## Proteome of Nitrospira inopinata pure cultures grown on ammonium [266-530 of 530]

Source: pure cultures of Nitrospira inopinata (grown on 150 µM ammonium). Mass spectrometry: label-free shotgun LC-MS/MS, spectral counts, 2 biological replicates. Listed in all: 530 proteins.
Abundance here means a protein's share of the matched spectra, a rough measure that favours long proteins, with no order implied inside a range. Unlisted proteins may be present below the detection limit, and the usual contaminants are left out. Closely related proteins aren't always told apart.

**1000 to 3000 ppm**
- accB – Biotin carboxyl carrier protein of acetyl-CoA carboxylase
- acnA – Aconitate hydratase A
- adhC – Alcohol dehydrogenase, NADP-dependent
- arc – Proteasome-associated ATPase
- aroE – Shikimate dehydrogenase (NADP(+))
- aspC – Aminotransferase
- czcA – Cation efflux system protein CzcA
- dat – D-alanine aminotransferase
- dksA – DnaK suppressor protein (Modular protein)
- ftsH – ATP-dependent zinc metalloprotease FtsH
- gltD – Glutamate synthase
- groS – Co-chaperonin GroES
- infC – Translation initiation factor IF-3
- ispF – 2-C-methyl-D-erythritol 2,4-cyclodiphosphate synthase
- kbl – 2-amino-3-ketobutyrate coenzyme A ligase
- maeB – Malate dehydrogenase (Oxaloacetate-decarboxylating)
- mreB – Cell shape-determining protein MreB
- nagZ – Beta-N-acetylglucosaminidase
- NITINOP_0109 – C4-type zinc ribbon domain-containing protein
- NITINOP_0233 – Uncharacterized protein
- NITINOP_0337 – Farnesyl diphosphate synthase (Modular protein)
- NITINOP_0410 – Tetratricopeptide repeat protein
- NITINOP_0595 – CHAT domain-containing protein
- NITINOP_0657 – DUF1207 domain-containing protein
- NITINOP_0725 – Metal-binding protein SmbP
- NITINOP_0793 – Uncharacterized ferredoxin-like protein HI_0527
- NITINOP_0808 – Putative Peptidase U62, TldE-like
- NITINOP_1105 – OmpA-like domain-containing protein
- NITINOP_1168 – SnoaL-like domain-containing protein
- NITINOP_1175 – histidine kinase
- NITINOP_1393 – Putative Zn-dependent peptidase, M16 family
- NITINOP_1407 – Uncharacterized protein
- NITINOP_1484 – Uncharacterized protein
- NITINOP_1487 – Uncharacterized protein
- NITINOP_1531 – YCII-related domain-containing protein
- NITINOP_1683 – PBP domain-containing protein
- NITINOP_1942 – Putative Extracellular ligand-binding receptor
- NITINOP_1976 – PKD/Chitinase domain-containing protein
- NITINOP_2014 – THAP4-like heme-binding domain-containing protein
- NITINOP_2187 – Peptidase C14 caspase domain-containing protein
- NITINOP_2580 – CRISPR-associated protein, Csd1 family
- NITINOP_2609 – Surface antigen protein
- NITINOP_2626 – Putative Universal stress protein
- NITINOP_2723 – 2-dehydropantoate 2-reductase
- NITINOP_2762 – HTH luxR-type domain-containing protein
- NITINOP_2796 – Photosynthesis system II assembly factor Ycf48/Hcf136-like domain-containing protein
- NITINOP_2847 – KOW domain-containing protein
- NITINOP_3198 – Uncharacterized protein
- NITINOP_3274 – Sulfurtransferase
- NITINOP_3300 – Uncharacterized protein
- nuoC – NADH-quinone oxidoreductase subunit C/D 2
- pgl – 6-phosphogluconolactonase
- pheA – Bifunctional chorismate mutase/prephenate dehydratase
- pheS – phenylalanine--tRNA ligase
- pycA – Pyruvate carboxylase, subunit A
- rkpK – UDP-glucose 6-dehydrogenase
- rpmD – 50S ribosomal protein L30
- secA – Protein translocase subunit SecA
- yciI – Protein YciI
- yebC – Probable transcriptional regulatory protein NITINOP_1281
- yqeC – Putative 6-phosphogluconate dehydrogenase YqeC

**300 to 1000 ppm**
- adhA – alcohol dehydrogenase
- ahcY – Adenosylhomocysteinase
- alaS – Alanine--tRNA ligase
- alkA – DNA-3-methyladenine glycosylase II
- argK – LAO/AO transport system ATPase
- aroC – Chorismate synthase
- aroQ – 3-dehydroquinate dehydratase
- asd – Aspartate-semialdehyde dehydrogenase
- aspS – Aspartate--tRNA(Asp/Asn) ligase
- bfr – Bacterioferritin
- carA – Carbamoyl phosphate synthase small chain
- cmk – Cytidylate kinase
- copA – Copper-exporting ATPase
- cpsB – mannose-1-phosphate guanylyltransferase
- cspB – Cold shock protein modulated with ribosomal subunit interface-like protein
- cusA – Copper/silver efflux system, membrane component
- cycA – Cytochrome c-554
- cysNC – sulfate adenylyltransferase
- dapF – Diaminopimelate epimerase
- deaD – DEAD-box ATP-dependent RNA helicase RhpA
- degT – Pleiotropic regulatory protein
- efp – Elongation factor P
- fbpA – ABC transporter, periplasmic binding component, Fe3+ transport system
- fbpC – ABC transporter, ATP-binding component, Fe3+ transport system
- fkpA – Peptidyl-prolyl cis-trans isomerase
- flgM – Negative regulator of flagellin synthesis
- folE – GTP cyclohydrolase 1
- forC – 2-oxoglutarate:ferredoxin oxidoredutase gamma subunit
- fusA – Elongation factor G
- gdhA – Glutamate dehydrogenase
- glgA – Glycogen synthase
- glgP – glycogen phosphorylase
- glyS – Glycine--tRNA ligase beta subunit
- gpmA – 2,3-bisphosphoglycerate-dependent phosphoglycerate mutase
- greA – Transcription elongation factor GreA
- hisC – Histidinol-phosphate aminotransferase
- hisS – Histidine--tRNA ligase
- hscB – Co-chaperone protein HscB (Hsc20)
- htpX – Protease HtpX homolog
- ilvD – Dihydroxy-acid dehydratase
- ilvE – Branched-chain-amino-acid aminotransferase
- ilvH – Acetolactate synthase small subunit
- kdpD – histidine kinase
- kdsA – 2-dehydro-3-deoxyphosphooctonate aldolase
- leuB – 3-isopropylmalate dehydrogenase
- liaR – Transcriptional regulatory protein LiaR
- metG – Methionine--tRNA ligase
- metH – Methionine synthase
- moeB – Molybdopterin-synthase adenylyltransferase
- mrcA – Penicillin-binding protein 1A
- murE – UDP-N-acetylmuramoyl-L-alanyl-D-glutamate--2,6-diaminopimelate ligase
- nirK – Copper-containing nitrite reductase
- NITINOP_0023 – Tetratricopeptide repeat protein
- NITINOP_0092 – Putative Peptidyl-prolyl cis-trans isomerase D
- NITINOP_0218 – Putative general secretion pathway protein D
- NITINOP_0356 – Deoxyhypusine synthase family protein
- NITINOP_0406 – Putative Exopolysaccharide biosynthesis related tyrosine-protein kinase
- NITINOP_0444 – VPLPA-CTERM sorting domain-containing protein
- NITINOP_0518 – Uncharacterized protein
- NITINOP_0539 – Antitoxin Xre/MbcA/ParS-like toxin-binding domain-containing protein
- NITINOP_0542 – Putative Blue copper protein
- NITINOP_0551 – Dienelactone hydrolase domain-containing protein
- NITINOP_0554 – Aminoglycoside phosphotransferase domain-containing protein
- NITINOP_0609 – Heat shock protein, Hsp20 family
- NITINOP_0612 – Putative Universal stress protein
- NITINOP_0627 – Periplasmic heavy metal sensor
- NITINOP_0680 – D-xylulose 5-phosphate/D-fructose 6-phosphate phosphoketolase
- NITINOP_0714 – Putative RND-type efflux transporter, transmembrane pump
- NITINOP_0715 – Putative RND-type efflux transporter, membrane-fusion protein
- NITINOP_0731 – Outer membrane protein beta-barrel domain-containing protein
- NITINOP_0742 – PepSY domain-containing protein
- NITINOP_0748 – Archease domain-containing protein
- NITINOP_0833 – Ysc84 actin-binding domain-containing protein
- NITINOP_0885 – SWIM-type domain-containing protein
- NITINOP_0894 – Alginate export domain-containing protein
- NITINOP_0916 – Glucose/Sorbosone dehydrogenase domain-containing protein
- NITINOP_0940 – Putative Enoyl-CoA hydratase
- NITINOP_0954 – Iron-containing redox enzyme family protein
- NITINOP_1036 – Nucleotidyltransferase
- NITINOP_1041 – CRISPR type III-B/RAMP module RAMP protein Cmr4
- NITINOP_1075 – Uncharacterized protein
- NITINOP_1087 – Peptidase M24
- NITINOP_1090 – Putative Gamma-glutamyl-gamma-aminobutyrate hydrolase
- NITINOP_1133 – Sulfatase-modifying factor enzyme-like domain-containing protein
- NITINOP_1157 – Putative Type IV pilus assembly protein PilY1
- NITINOP_1176 – HEAT repeat domain-containing protein
- NITINOP_1206 – ornithine cyclodeaminase
- NITINOP_1273 – Putative Sulfite reductase, contains SirA-like domain
- NITINOP_1307 – Membrane-bound serine protease
- NITINOP_1332 – Putative Universal stress protein UspA (Modular protein)
- NITINOP_1374 – NADH-quinone oxidoreductase
- NITINOP_1396 – Putative Cell division protein ZapB
- NITINOP_1423 – Uncharacterized protein
- NITINOP_1425 – Anti-sigma factor antagonist
- NITINOP_1440 – Putative pterin-4-alpha-carbinolamine dehydratase
- NITINOP_1467 – Putative Peptidylprolyl isomerase
- NITINOP_1491 – Uncharacterized protein
- NITINOP_1497 – Putative Peptidase M16
- NITINOP_1510 – Putative Peptidase M20
- NITINOP_1518 – Arsenite methyltransferase
- NITINOP_1547 – histidine kinase
- NITINOP_1574 – Putative ABC transporter, auxiliary component, ATP-dependent toluene efflux transporter
- NITINOP_1575 – Putative Surface antigen D15
- NITINOP_1599 – Cytochrome c domain-containing protein
- NITINOP_1601 – Caspase family p20 domain-containing protein
- NITINOP_1620 – Putative Proteasome, alpha subunit
- NITINOP_1642 – Formimidoyltransferase-cyclodeaminase
- NITINOP_1654 – Lipid/polyisoprenoid-binding YceI-like domain-containing protein
- NITINOP_1693 – Putative BioH protein
- NITINOP_1700 – ABC-type uncharacterized transport system domain-containing protein
- NITINOP_1785 – Putative (Glutamate-ammonia-ligase) adenylyltransferase, subunit A (Modular protein)
- NITINOP_1807 – Metallo-beta-lactamase domain-containing protein
- NITINOP_1826 – Putative NHL repeat protein
- NITINOP_1834 – PLD phosphodiesterase domain-containing protein
- NITINOP_1862 – Uncharacterized protein
- NITINOP_1896 – Lipoprotein
- NITINOP_1913 – Uncharacterized protein
- NITINOP_1919 – Response regulatory domain-containing protein
- NITINOP_1955 – Ribokinase
- NITINOP_1958 – Cytochrome c domain-containing protein
- NITINOP_1997 – Uncharacterized protein
- NITINOP_2008 – Uncharacterized protein
- NITINOP_2104 – Putative Carboxymethylenebutenolidase
- NITINOP_2115 – Uncharacterized protein
- NITINOP_2161 – YhdP central domain-containing protein
- NITINOP_2166 – Putative Cytochrome c
- NITINOP_2170 – HMA domain-containing protein
- NITINOP_2201 – Aminopyrimidine aminohydrolase
- NITINOP_2215 – Uncharacterized protein
- NITINOP_2221 – Putative Cytochrome-b5 reductase
- NITINOP_2329 – Putative Heavy metal efflux system, membrane fusion protein
- NITINOP_2383 – HTH luxR-type domain-containing protein
- NITINOP_2389 – Uncharacterized protein
- NITINOP_2428 – SGNH hydrolase-type esterase domain-containing protein
- NITINOP_2472 – Putative Fe(2+)-trafficking protein YggX
- NITINOP_2521 – Uncharacterized protein
- NITINOP_2535 – IPT/TIG domain-containing protein
- NITINOP_2591 – Beta-lactamase
- NITINOP_2646 – Uncharacterized protein
- NITINOP_2681 – Uncharacterized protein
- NITINOP_2691 – 2-oxoadipate dioxygenase/decarboxylase
- NITINOP_2711 – Mannosylglycerate hydrolase MGH1-like glycoside hydrolase domain-containing protein
- NITINOP_2748 – Glycoside hydrolase, family 15
- NITINOP_2750 – CBS domain-containing protein
- NITINOP_2776 – Putative Multidrug efflux transporter, RND family
- NITINOP_2880 – Putative Signal peptide peptidase SppA
- NITINOP_2911 – Lipoprotein
- NITINOP_2924 – DUF748 domain-containing protein
- NITINOP_3018 – Uncharacterized protein
- NITINOP_3039 – Uncharacterized protein
- NITINOP_3044 – Molybdopterin synthase sulfur carrier subunit
- NITINOP_3047 – MPN domain-containing protein
- NITINOP_3147 – Group 1 truncated hemoglobin
- NITINOP_3183 – Alginate export domain-containing protein
- NITINOP_3230 – Uncharacterized protein
- NITINOP_3269 – DUF3422 domain-containing protein
- NITINOP_3275 – Histone deacetylase domain-containing protein
- NITINOP_3297 – Putative Nitrite oxidoreductase, membrane subunit
- NITINOP_3307 – Uncharacterized protein
- NITINOP_3322 – Uncharacterized protein
- NITINOP_3323 – Lipoprotein
- NITINOP_3336 – Cytochrome c domain-containing protein
- NITINOP_3342 – Sulfatase-modifying factor enzyme-like domain-containing protein
- NITINOP_3350 – Rhamnogalacturonan lyase domain-containing protein
- NITINOP_3385 – Putative Phosphotransferase
- nnr – Bifunctional NAD(P)H-hydrate repair enzyme
- nrdZ – Vitamin B12-dependent ribonucleotide reductase
- ntrX – Nitrogen assimilation regulatory protein NtrX
- nuoD – NADH-quinone oxidoreductase subunit D
- nuoI – NADH-quinone oxidoreductase subunit I
- pheT – phenylalanine--tRNA ligase
- pncB – Nicotinate phosphoribosyltransferase
- ppiC – Peptidyl-prolyl cis-trans isomerase
- prcA – Proteasome subunit alpha
- prpC – Citrate synthase
- purK – N5-carboxyaminoimidazole ribonucleotide synthase
- purQ – Phosphoribosylformylglycinamidine synthase subunit PurQ
- pykA – Pyruvate kinase
- rarA – Replication-associated recombination protein A
- ribD – Riboflavin biosynthesis protein RibD
- rmlB – dTDP-glucose 4,6-dehydratase
- rmlC – dTDP-4-dehydrorhamnose 3,5-epimerase
- rplB – Large ribosomal subunit protein uL2
- rpmC – Large ribosomal subunit protein uL29
- rpmI – Large ribosomal subunit protein bL35
- rpoZ – DNA-directed RNA polymerase subunit omega
- rpsA – Small ribosomal subunit protein bS1
- rpsH – Small ribosomal subunit protein uS8
- rpsQ – Small ribosomal subunit protein uS17
- smc – Chromosome partition protein Smc
- sucD – Succinate--CoA ligase
- tcmO – Tetracenomycin polyketide synthesis 8-O-methyl transferase TcmO
- thrC – Threonine synthase
- tiaE – 2-oxo-carboxylic acid reductase (Glyoxalate reductase) (2-ketoaldonate reductase)
- treY – Similar to maltooligosyl trehalose synthase treY
- trpB – Tryptophan synthase beta chain
- trpD – Anthranilate phosphoribosyltransferase
- trxB – Thioredoxin reductase
- ttuD – Putative Hydroxypyruvate reductase
- uvrA – UvrABC system protein A
- valS – Valine--tRNA ligase
- yfdZ – Putative aminotransferase, PLP-dependent
- yidC – Membrane protein insertase YidC
- zraR – DNA-binding transcriptional regulator NtrC